**Escherichia coli pncC – Nicotinamide-nucleotide amidohydrolase PncC**

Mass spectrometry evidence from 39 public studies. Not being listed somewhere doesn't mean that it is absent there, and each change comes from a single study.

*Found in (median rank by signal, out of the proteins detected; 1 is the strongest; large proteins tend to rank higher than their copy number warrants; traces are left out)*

cultured cells (Escherichia coli with Eggerthella lenta)  no. 720 of 1300 (1 study)
cultured cells (Escherichia coli with Escherichia phage hildybeyeler)  no. 1100 of 2400 (1 study)
cultured cells  no. 1100 of 1900 (33 studies, middle half 810 to 1200)
biofilm  no. 1200 of 2100 (2 studies, 930 to 1500)
cultured cells (Escherichia coli with Escherichia virus T7)  no. 1500 of 2700 (1 study)

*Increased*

Escherichia coli K-12 cells; editing-deficient IleRS vs wild-type IleRS, both with clpB deletion and norvaline added: 1.6× (n=4)
Escherichia coli K-12 cells; norvaline added vs no addition, editing-deficient IleRS: 1.5× (n=4)
Escherichia coli ATCC 25922 grown to early stationary phase in Mueller-Hinton broth; nitroxoline-resistant mutant M7 vs wild type: 2.5× (n=4)
engineered formatotrophic Escherichia coli K4 strains; evolved K4Me2 vs K4e parental strain: 2.1× (n=3)
soluble fraction of E. coli delta metC cells grown in minimal medium to stationary phase; Resc4 expression vs natural metC expression: 1.8× (n=3)

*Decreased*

Escherichia coli W3110 Δrha cells carrying a rhamnose-inducible expression vector, grown in LB; periplasmic hGH production (Hbp signal peptide) vs empty vector: 2.7× (n=3)
Escherichia coli W3110 Δrha cells carrying a rhamnose-inducible expression vector, grown in LB; periplasmic hGH production (PhoA signal peptide) vs empty vector: 2× (n=3)
Escherichia coli K-12 MG1655 cells grown in Gutnick minimal medium and nitrogen-starved for 24 h; sdsR deletion vs wild type: 1.6× (n=3)
Escherichia coli K-12 MG1655 cells grown in Gutnick minimal medium and nitrogen-starved for 24 h; hfq deletion vs wild type: 1.4× (n=3)